# Faecal proteome of high-fat-fed mice with versus without 2'-fucosyllactose

Mice on a high-fat diet were given 2'-fucosyllactose or left unsupplemented, and their faecal proteomes were compared. 2'-Fucosyllactose, the main human milk oligosaccharide, is not digested by the host and serves as a substrate for gut bacteria such as Bacteroides and Akkermansia. The search covered mouse proteins and selected bacterial mucin-degrading glycosidases.

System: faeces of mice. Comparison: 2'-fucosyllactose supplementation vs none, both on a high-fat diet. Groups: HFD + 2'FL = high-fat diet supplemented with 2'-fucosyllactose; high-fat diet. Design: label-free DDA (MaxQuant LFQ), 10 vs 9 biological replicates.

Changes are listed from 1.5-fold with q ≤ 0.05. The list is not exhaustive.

Of 179 proteins tested, 30 were higher and 24 lower in “HFD + 2'FL” than in “high-fat diet”.

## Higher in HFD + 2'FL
Alb (Albumin): 14x, 10/10 agree; Itln1/Itln1b (Intelectin-1a): 9.6x, 10/10 agree; Pla2g1b (Phospholipase A2): 9.5x, 9/10 agree; Actg1 (Actin, cytoplasmic 2): 8.3x, 10/10 agree; H2bc9/H2bc7/H2bc14/… (Histone H2B type 1-H): 8.2x, 9/9 agree; Cela2a (Chymotrypsin-like elastase family member 2A): 7.6x, 10/10 agree; Ldha (L-lactate dehydrogenase A chain): 5.3x, 10/10 agree; Cycs (Cytochrome c, somatic): 5x, 9/9 agree; Mptx2 (Pentraxin family member): 5x, 10/10 agree; Cpa2 (Carboxypeptidase A2): 4.9x, 3/3 agree; Defa20 (Alpha-defensin 20): 4.3x, 10/10 agree; Clps (Colipase): 4.2x, 10/10 agree; Prdx6 (Peroxiredoxin-6): 4x, 9/10 agree; Mdh2 (Malate dehydrogenase, mitochondrial): 3.7x, 9/9 agree; Prss3b (trypsin): 3.7x, 10/10 agree; A0A7L7VQI0: 3.5x, 10/10 agree; A0A5E8D9K6: 3.2x, 9/10 agree; tuf (Elongation factor Tu) from Mycoplasmopsis canis: 3.2x, 10/10 agree; Ckmt1 (Creatine kinase U-type, mitochondrial): 2.9x, 10/10 agree; Aldoa (Fructose-bisphosphate aldolase A): 2.7x, 10/10 agree; Ctsc (Dipeptidyl peptidase 1): 2.5x, 5/5 agree.
Grn (Granulins): 2.5x, 4/4 agree; Ctrb1 (Chymotrypsinogen B): 2.4x, 10/10 agree; Vil1 (Villin-1): 2.3x, 10/10 agree; Gmds (GDP-mannose 4,6 dehydratase): 1.9x, 10/10 agree; 1810065E05Rik (UPAR/Ly6 domain-containing protein): 1.8x, 9/10 agree; Lgals3bp (Galectin-3-binding protein): 1.8x, 9/10 agree; Clca1 (Calcium-activated chloride channel regulator 1): 1.8x, 9/10 agree; Q91V76 (Ester hydrolase C11orf54 homolog): 1.7x, 10/10 agree; Slc44a4 (Choline transporter-like protein 4): 1.6x, 10/10 agree.

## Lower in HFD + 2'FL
Ace (Angiotensin-converting enzyme): 33x, 7/7 agree; Prss2 (Anionic trypsin-2): 11x, 10/10 agree; Adh6a (Alcohol dehydrogenase 6A (class V)): 8.4x, 10/10 agree; Naaladl1 (Aminopeptidase NAALADL1): 7.5x, 8/10 agree; Sod1 (Superoxide dismutase [Cu-Zn]): 7.2x, 8/10 agree; Ace2 (Angiotensin-converting enzyme 2): 7x, 10/10 agree; Mep1b (Meprin A subunit beta): 5.8x, 10/10 agree; Cela3b (Chymotrypsin-like elastase family member 3B): 5.7x, 9/10 agree; Calm3/Calm2/Calm1 (Calmodulin-3): 5.6x, 10/10 agree; Cdhr5 (Cadherin-related family member 5): 5.1x, 10/10 agree; Mgam (Sucrase-isomaltase, intestinal): 4.7x, 8/10 agree; Ighv1-26 (Ig heavy chain V region AC38 205.12): 4.2x, 10/10 agree; Anpep (Aminopeptidase N): 4.1x, 10/10 agree; Try5 (Trypsin-5): 3.9x, 9/10 agree; Cdh17 (Cadherin-17): 3.7x, 10/10 agree; Lap3 (Cytosol aminopeptidase): 3.5x, 9/9 agree; Sis (Sucrase-isomaltase, intestinal): 3.2x, 8/10 agree; Tff2 (Trefoil factor 2): 2.9x, 9/10 agree; Ctsb (Cathepsin B): 2.8x, 8/8 agree; Dnpep (Aspartyl aminopeptidase): 2.8x, 10/10 agree; Igkv9-124 (Immunoglobulin kappa chain variable 9-124): 2.7x, 9/9 agree; Ca6 (Carbonic anhydrase 6): 2.5x, 9/10 agree; Dmbt1 (Scavenger receptor cysteine-rich domain-containing protein DMBT1): 2.3x, 9/10 agree; Gp2 (Pancreatic secretory granule membrane major glycoprotein GP2): 2x, 9/10 agree.

Supplementation largely reverses the faecal signature of high-fat feeding. Ace, Ace2, Prss2, Anpep, Mep1b, Naaladl1 and the brush-border sucrase-isomaltase proteins are lower. Albumin, intelectin-1, phospholipase A2, major urinary proteins and histones are higher, which may partly reflect more shed host cells or fluid in the stool.